== Arf3, ADP-ribosylation factor 3, Mus musculus ==

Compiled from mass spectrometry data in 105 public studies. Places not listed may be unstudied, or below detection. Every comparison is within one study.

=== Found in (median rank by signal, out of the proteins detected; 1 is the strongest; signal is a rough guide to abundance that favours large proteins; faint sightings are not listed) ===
corpus callosum | no. 52 of 5100 (2 studies, 45 to 58)
brainstem | no. 58 of 3300 (1 study)
hippocampal graft (Homo sapiens with Mus musculus) | no. 110 of 7600 (1 study)
hippocampus | no. 120 of 3900 (17 studies, middle half 98 to 840)
intestinal villus | no. 62 of 1000 (1 study)
cortico-hippocampal neurons | no. 130 of 3800 (1 study)
spinal cord | no. 98 of 2100 (2 studies, 65 to 130)
striatum | no. 160 of 5500 (6 studies, 61 to 2100)
ML-1 cells | no. 200 of 7000 (1 study)
cultured hippocampal neurons | no. 170 of 4400 (1 study)
granulosa cells | no. 160 of 3200 (1 study)
pancreatic cancer organoids | no. 200 of 5100 (1 study)
Hepa 1-6 cells | no. 250 of 7800 (1 study)
superior mesenteric artery | no. 160 of 2400 (1 study)
lens fiber cells | no. 160 of 2300 (1 study)
neural progenitor cells | no. 170 of 2400 (1 study)
intestinal crypt (Paneth cell-enriched) | no. 120 of 1000 (1 study)
cortical thymic epithelial cells | no. 220 of 2900 (1 study)
gastric epithelial cells | no. 310 of 4400 (1 study)
cortex | no. 240 of 2500 (2 studies, 170 to 320)
aorta | no. 250 of 1500 (3 studies, 240 to 530)
lung endothelial cells | no. 190 of 900 (1 study)
intestinal smooth muscle | no. 200 of 960 (1 study)
skeletal muscle endothelial cells | no. 210 of 810 (1 study)
kidney (Mus musculus with Mouse kidney parvovirus) | no. 400 of 2100 (1 study)
heart endothelial cells | no. 280 of 820 (1 study)
blood basophils | no. 600 of 3700 (1 study)
small mesenteric artery | no. 340 of 1100 (1 study)
ovary | no. 810 of 5900 (1 study)
submandibular gland | no. 740 of 3900 (1 study)
lens | no. 680 of 3200 (1 study)
colon epithelial cells | no. 980 of 5800 (2 studies, 720 to 1200)
fibroblasts | no. 1200 of 7900 (1 study)
amniotic fluid | no. 320 of 530 (1 study)
sublingual gland | no. 860 of 3900 (1 study)
Y1 cells | no. 830 of 3400 (1 study)
reticulocytes | no. 700 of 2000 (1 study)
MII oocytes | no. 410 of 680 (1 study)
NIH-3T3 cells | no. 1200 of 5700 (3 studies, 320 to 3800)
middle cerebral artery | no. 540 of 1100 (1 study)
quadriceps muscle | no. 940 of 3100 (1 study)
flexor digitorum brevis muscle | no. 720 of 1700 (1 study)
extensor digitorum longus muscle | no. 750 of 1600 (1 study)
GT1-7 cells | no. 1300 of 4200 (1 study)
colon epithelium (Mus musculus with Citrobacter rodentium) | no. 1700 of 6300 (1 study)
Th17 cells | no. 1500 of 4600 (2 studies, 430 to 2500)
cecal contents (microbial community with Mus musculus) | no. 1000 of 1800 (1 study)
cardiomyocytes | no. 1800 of 3900 (2 studies, 700 to 2900)
nucleus accumbens | no. 1800 of 3400 (2 studies, 570 to 3100)
intestine | no. 2100 of 4500 (1 study)
pancreatic islets | no. 2700 of 5100 (2 studies, 430 to 4900)
MH22a cells | no. 3400 of 6300 (1 study)

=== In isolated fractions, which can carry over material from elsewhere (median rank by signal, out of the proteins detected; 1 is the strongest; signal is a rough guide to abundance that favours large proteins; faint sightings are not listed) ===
striatum, synaptosomes | no. 270 of 7800 (1 study)
cortical neurons, axons | no. 110 of 1100 (1 study)
pancreas, soluble fraction | no. 220 of 4000 (1 study)
cultured cancer cell lines, extracellular vesicles | no. 140 of 1400 (1 study)
striatum, synaptic membranes | no. 240 of 3000 (1 study)
MH-S cells, extracellular vesicles | no. 300 of 4300 (1 study)
K7M2 cells, extracellular vesicles | no. 120 of 700 (1 study)
cerebellar neurons, axons | no. 160 of 1100 (1 study)
brain microvessels, microvascular fragments | no. 460 of 9100 (1 study)
inferior colliculus, synaptosome-enriched P2 fraction | no. 330 of 4700 (1 study)
67NR cells, extracellular vesicles | no. 120 of 510 (1 study)
tail tendon, high salt/SDS extract | no. 190 of 1100 (1 study)
MC3T3-E1 osteoblasts, extracellular vesicles | no. 150 of 650 (1 study)
retina, membranes | no. 200 of 1100 (1 study)
cytotoxic T cells, extracellular vesicles | no. 250 of 1500 (1 study)
liver, cytoplasm | no. 600 of 6600 (1 study)
lung, extracellular vesicles | no. 390 of 2600 (1 study)
liver, membranes | no. 480 of 3500 (1 study)
cerebellum, synaptic membranes | no. 480 of 3000 (1 study)
prefrontal cortex, synaptic membranes | no. 490 of 3100 (1 study)
brain, membranes | no. 570 of 4000 (2 studies, 280 to 850)
striatum synaptosomes, synaptosomes | no. 450 of 2500 (1 study)
hippocampus, synaptic membranes | no. 500 of 2900 (1 study)
liver, extracellular matrix | no. 500 of 2800 (1 study)
spleen, integral membranes | no. 470 of 2200 (1 study)
cortical neuron neurites, neurites | no. 680 of 4500 (1 study)
forebrain, integral membranes | no. 500 of 1900 (1 study)
brown adipocytes, mitochondria | no. 810 of 3200 (1 study)
cortical neuron soma, soma | no. 1200 of 5800 (1 study)
GT1-7 cells, light organelle pellet | no. 1000 of 3500 (1 study)
heart left ventricle, soluble fraction | no. 1500 of 5500 (1 study)

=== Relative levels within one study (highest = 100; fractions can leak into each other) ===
brain 100, kidney 51, liver 40
intestinal villus 100, intestinal crypt (Paneth cell-enriched) 57, intestinal smooth muscle 35
brain 100, kidney 56, liver 43
fractions of 4T1 cells: small extracellular vesicles 100, blebbisomes 70, large extracellular vesicles 63, 2800 g pellet 49, down to motile vesicles 35

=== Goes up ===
splenic follicular B cells from mice, sorted and activated in culture with anti-IgM and IL-4 for 24 h; Myc knockout vs control: 7.4-fold (n=3)
mouse NIH-3T3 fibroblasts; valinomycin with oleic acid vs valinomycin alone: quantified only in Valinomycin + oleic acid (n=3)
visual cortex of adult mice; miR-29a LNA antagomir vs scrambled LNA, group S: 1.7-fold (n=4)

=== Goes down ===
splenic CD23+ B cells from mice, purified and stimulated in vitro; TLR9 ligand added vs none, in wild-type B cells stimulated with anti-IgM and anti-CD40: 1.4-fold (n=4)
C2C12 mouse myotubes; T-cadherin siRNA vs control siRNA: 1.6-fold (n=4)
mouse NIH-3T3 fibroblasts; valinomycin vs vehicle: quantified only in DMSO control (n=3)

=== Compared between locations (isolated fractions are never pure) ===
extracellular vesicles from mouse 4T1 breast cancer cells; MoVes vs small EVs: 2.6-fold lower (n=3)
extracellular vesicles from mouse 4T1 breast cancer cells; MoVes vs large EVs: 2.1-fold lower (n=3)
laser-capture microdissected regions of mouse small intestine; crypt region (Paneth cell-enriched) vs smooth muscle: 1.7-fold higher (n=3)
Mus musculus; kidney vs brain: 2-fold lower (n=2)
Mus musculus; kidney vs brain: 1.8-fold lower (n=2)
Mus musculus; liver vs brain: 2.5-fold lower (n=2)
Mus musculus; liver vs brain: 2.3-fold lower (n=2)